**Cdh11 (Cadherin-11) in Mus musculus**

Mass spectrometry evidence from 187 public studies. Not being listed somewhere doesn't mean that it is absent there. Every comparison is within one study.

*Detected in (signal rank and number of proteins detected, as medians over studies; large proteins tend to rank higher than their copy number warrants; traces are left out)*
* amniotic fluid [#44 of 530 (1 study)]
* urine [#210 of 600 (6 studies, 56 to 330)]
* GT1-7 cells [#630 of 3700 (1 study)]
* lung fibroblasts [#890 of 7100 (1 study)]
* blood plasma [#530 of 2400 (1 study)]
* cerebrospinal fluid [#540 of 1800 (5 studies, 340 to 900)]
* embryo head [#1400 of 7400 (1 study)]
* fetal liver HSPCs [#1100 of 3800 (1 study)]
* dentate gyrus [#1200 of 4700 (1 study)]
* podocytes [#1800 of 7400 (1 study)]
* thalamus [#2000 of 8800 (1 study)]
* embryonic fibroblasts [#1900 of 6400 (12 studies, middle half 1400 to 2500)]
* back skin [#1500 of 3600 (1 study)]
* tendon [#1400 of 3000 (2 studies, 790 to 2000)]
* hippocampal neurons [#2200 of 7300 (2 studies, 1700 to 2800)]
* prefrontal cortex [#2000 of 5600 (4 studies, 1700 to 2900)]
* lymph node fibroblastic reticular cells [#1400 of 2800 (1 study)]
* ovary [#2300 of 6900 (2 studies, 770 to 3900)]
* frontal cortex [#2100 of 5400 (2 studies, 1600 to 2500)]
* 3T3-L1 adipocytes [#1500 of 3000 (1 study)]
* skin fibroblasts [#2100 of 5400 (1 study)]
* pulmonary artery smooth muscle cells [#1400 of 2200 (1 study)]
* calvaria [#2000 of 4600 (1 study)]
* tenocytes [#2500 of 6200 (1 study)]
* hippocampus [#2200 of 4900 (28 studies, middle half 1700 to 2600)]
* calvarial osteoblasts [#2200 of 4800 (1 study)]
* cardiac outflow tract [#2600 of 6200 (1 study)]
* cerebral cortex [#2700 of 6700 (8 studies, middle half 2000 to 3200)]
* brain [#2600 of 6000 (29 studies, middle half 2300 to 3000)]
* lung [#2800 of 6500 (12 studies, middle half 2400 to 3300)]
* kidney [#3100 of 7900 (5 studies, 1800 to 5400)]
* striatum [#2800 of 6100 (6 studies, 1500 to 3500)]
* CLU177 cells [#2400 of 4100 (1 study)]
* blood myeloid cells [#2900 of 6000 (1 study)]
* spleen [#3400 of 7800 (8 studies, middle half 2700 to 4500)]
* hippocampal graft (Homo sapiens with Mus musculus) [#3400 of 7600 (1 study)]
* stomach [#3600 of 7700 (2 studies, 3100 to 4200)]
* dorsal root ganglion [#3900 of 8800 (2 studies, 3800 to 4000)]
* colon [#3800 of 8200 (4 studies, 2100 to 5500)]
* right atrium [#3100 of 5500 (1 study)]
* fibroblasts [#3700 of 7900 (1 study)]
* cortical neurons [#3700 of 7700 (2 studies, 3200 to 4300)]
* cultured hippocampal neurons [#2800 of 4400 (1 study)]
* somites [#3700 of 7500 (1 study)]
* posterior presomitic mesoderm [#3800 of 7400 (1 study)]
* retina [#3600 of 6800 (2 studies, 3400 to 3900)]
* intestine [#3900 of 7800 (2 studies, 2700 to 5200)]
* left atrium [#3300 of 5500 (1 study)]
* hypothalamus [#3700 of 6700 (4 studies, 2800 to 4100)]
* head [#3500 of 5800 (1 study)]
* large intestine [#4000 of 7300 (1 study)]
* neural stem cells [#3700 of 6200 (2 studies, 1700 to 5700)]
* NIH-3T3 cells [#3800 of 6200 (2 studies, 3700 to 3900)]
* jejunum [#4200 of 7600 (2 studies, 3800 to 4600)]
* anterior presomitic mesoderm [#4200 of 7500 (1 study)]
* thoracic aorta [#4400 of 7900 (1 study)]
* liver [#4700 of 9200 (2 studies, 4400 to 5000)]
* embryonic cerebral cortex [#4000 of 6200 (2 studies, 3600 to 4400)]
* gonadal adipose tissue [#4100 of 6400 (1 study)]
* sciatic nerve [#4300 of 7000 (3 studies, 4200 to 4500)]
* kidney glomerulus [#5200 of 8800 (1 study)]
* primary neurons [#5300 of 9200 (1 study)]
* cultured microglia [#4900 of 7000 (1 study)]
* mammary xenograft tumor (Homo sapiens with Mus musculus) [#5500 of 8300 (1 study)]

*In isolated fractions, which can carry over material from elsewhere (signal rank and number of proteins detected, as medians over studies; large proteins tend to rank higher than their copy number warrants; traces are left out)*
* GT1-7 cells, light organelle pellet [#440 of 3500 (1 study)]
* GT1-7 cells, mitochondria [#500 of 3400 (1 study)]
* dermal fibroblasts, culture medium [#320 of 1100 (2 studies, 120 to 530)]
* primary myoblasts, cytoplasm [#770 of 3800 (1 study)]
* cerebral cortex, synaptoneurosomes [#1200 of 8600 (1 study)]
* brain, membranes [#1000 of 3900 (1 study)]
* brain, synaptoneurosomes [#1100 of 4300 (1 study)]
* hippocampus, synaptosomes [#1300 of 4800 (1 study)]
* lung, nuclear extract [#1600 of 7400 (1 study)]
* cerebral cortex, synaptosomes [#1300 of 4800 (1 study)]

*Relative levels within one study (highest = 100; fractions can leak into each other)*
* right atrium 100, left atrium 70, right ventricle 13
* brain 100, kidney 39, liver 14
* hippocampus 100, cerebral cortex 90, cerebellum 34
* brain 100, kidney 48, liver 34
* brain 100, spleen 98, lung 92, large intestine 59, down to bone marrow 38
* dorsal root ganglion 100, sciatic nerve 70, dorsal spinal cord 69, paw skin 27
* fractions of neural stem cells: nucleus 100, whole 56, cytosol 37
* hippocampus 100, striatum 94, frontal cortex 84, septum 77, down to cerebellum 30

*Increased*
* low-quality vs standard-quality feeder layer, medium at 6 h [conditioned medium of lethally irradiated mouse 3T3-J2 fibroblast feeder cells]: 2.1-fold (n=3)
* low-quality vs standard-quality feeder layer, medium at 16 h [conditioned medium of lethally irradiated mouse 3T3-J2 fibroblast feeder cells]: 2.7-fold (n=3)
* adenine-induced chronic kidney disease vs control diet, both vehicle-treated [tibial bone marrow of adult male C57BL/6JCrl mice]: 1.5-fold (n=5)
* insulin (10 nM, 6 h) vs untreated [conditioned serum-free medium of differentiated C2C12 myotubes]: 1.7-fold (n=5)
* DSS colitis day 80 vs healthy [decellularized extracellular matrix of colon from mice]: 2.5-fold (n=5)
* liver-specific Uox knockout vs control [kidney of mice with hepatocyte-specific Uox deletion and control mice]: 2.2-fold (n=6)
* 32 °C vs 37 °C, both in 350 mOsm/l medium [quiescent primary lung fibroblasts from mice, grown to confluence in culture]: 1.4-fold (n=2)
* treated vs untreated [proximal colon of mice]: 1.6-fold (n=8)
* cold (5 °C) vs thermoneutral (30 °C), 3 weeks [subcutaneous white adipose tissue of male C57BL/6J mice]: 1.8-fold (n=5)

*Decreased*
* day 17 vs day 15 [amniotic fluid of mouse fetuses]: 7.1-fold (n=3)
* day 17 vs day 11 [amniotic fluid of mouse fetuses]: 5.6-fold (n=3)
* day 3 vs day 0 of reprogramming, wild-type [mouse embryonic fibroblasts and early iPSC colonies during reprogramming with Yamanaka factors]: 2-fold (n=3)
* day 3 vs day 0 of reprogramming, CYLD-deficient [mouse embryonic fibroblasts and early iPSC colonies during reprogramming with Yamanaka factors]: 3.3-fold (n=3)
* wild-type Citrobacter rodentium infection vs uninfected [intestinal epithelial cells isolated from the colon of mice]: 1.4-fold (n=2)
* Coxiella burnetii infection vs uninfected [extracellular vesicles from J774 mouse macrophage cultures]: 1.6-fold
* 4 weeks vs 1 week of age [kidney of C57BL/6J mice]: 5.4-fold (n=10)
* day 21 vs day 7 of osteogenic differentiation [matrix vesicles isolated from extracellular matrix of MC3T3-E1 mouse osteoblast cultures]: 1.3-fold (n=3)
* imiquimod with vehicle gel vs vehicle gel only [back skin of adult mice]: 2.1-fold (n=6)

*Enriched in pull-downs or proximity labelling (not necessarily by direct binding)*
* wild-type CDH11 pull-down vs Cdh11 knockout pull-down [anti-CDH11 immunoprecipitates from mouse brain]: quantified only in Wild type (n=2)
* light irradiation (100 mA) vs no light [biotin-labeled proteins enriched from mouse cerebellum after in vivo photo-proximity labeling with GRID2 nanobody Nb381-DBF and labeling reagent 3 (Hyd-PEG4-dBt)]: quantified only in light 100 mA (n=2)
* anti-IgLON5 antibody-induced IgLON5 cluster proximity labeling vs control IgG labeling [primary hippocampal neurons from wild-type neonatal mice cultured to DIV12, biotinylated by antibody-guided proximity labeling]: 22-fold (n=4)

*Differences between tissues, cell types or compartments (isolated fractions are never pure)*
* cerebellum vs hippocampus, males [Mus musculus synaptic membranes]: 9.8-fold lower (n=4)
* cerebellum vs frontal cortex [Mus musculus]: 2.8-fold lower (n=8)
* cranial vs spinal motor neurons, both untreated at 0 h [Mus musculus]: 2.2-fold lower (n=2)
* kidney vs brain [Mus musculus]: 2.6-fold lower (n=2)
* kidney vs brain [Mus musculus]: 2.1-fold lower (n=2)
* kidney vs liver, ZT4 [Mus musculus nuclear extract]: quantified only in Kidney ZT4 (n=3)
* liver vs brain [Mus musculus]: 7-fold lower (n=2)
* liver vs brain [Mus musculus]: 3-fold lower (n=2)
* lung vs liver, ZT7 [Mus musculus nuclear extract]: 4.4-fold higher (n=3)
* nucleus vs whole cell input [mouse neural stem cells]: 1.8-fold higher (n=4)
* nucleus vs cytosol [mouse neural stem cells]: 2.4-fold higher (n=4)
* right atrium vs right ventricle [heart tissue of mice]: 6.4-fold higher (n=3)
* tendon vs muscle-tendon junction [soleus muscle of mice, dissected into parts]: 5.7-fold higher (n=4)

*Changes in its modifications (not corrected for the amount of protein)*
* S714 phosphorylation (P55288): TNF vs untreated, both insulin-stimulated [mouse 3T3-L1 adipocytes differentiated in culture]: 3.6-fold higher (n=4)
* S714 phosphorylation (P55288): TNF vs untreated, both unstimulated [mouse 3T3-L1 adipocytes differentiated in culture]: 3.4-fold higher (n=4)
* S714 phosphorylation (P55288): HBSS starvation (1 h) vs fed DMEM, in ULK1-re-expressing cells [ULK1/ULK2 double knockout mouse embryonic fibroblasts]: 3.4-fold lower (n=5)
* S714 phosphorylation (P55288): CIDD-0150612 vs vehicle, both on a high-fat diet with insulin challenge [liver of mice]: 2.7-fold higher (n=9)
* S714 phosphorylation (P55288): 32 °C vs 37 °C, both in 350 mOsm/l medium [quiescent primary lung fibroblasts from mice, grown to confluence in culture]: 1.6-fold higher (n=2)
* S757 phosphorylation (P55288): 32 °C vs 37 °C, both in 350 mOsm/l medium [quiescent primary lung fibroblasts from mice, grown to confluence in culture]: 1.5-fold higher (n=2)
* S788 phosphorylation (P55288): insulin stimulation vs no insulin, both untreated [3T3-L1 adipocytes differentiated in culture from fibroblasts]: 1.7-fold lower (n=4)
* S788 phosphorylation (P55288): TNF vs untreated, both insulin-stimulated [mouse 3T3-L1 adipocytes differentiated in culture]: 2.6-fold higher (n=4)
* S788 phosphorylation (P55288): antimycin A vs untreated, both insulin-stimulated [mouse 3T3-L1 adipocytes differentiated in culture]: 1.7-fold higher (n=4)
* S788 phosphorylation (P55288): TNF vs untreated, both unstimulated [mouse 3T3-L1 adipocytes differentiated in culture]: 1.9-fold higher (n=4)
* S788 phosphorylation (P55288): human ULK1 re-expression vs vector control, both starved in HBSS [ULK1/ULK2 double knockout mouse embryonic fibroblasts]: 2.3-fold lower (n=5)
* T791 phosphorylation (P55288): HBSS starvation (1 h) vs fed DMEM, in ULK1-re-expressing cells [ULK1/ULK2 double knockout mouse embryonic fibroblasts]: 22-fold lower (n=5)
* T791 phosphorylation (P55288): human ULK1 re-expression vs vector control, both starved in HBSS [ULK1/ULK2 double knockout mouse embryonic fibroblasts]: 25-fold lower (n=5)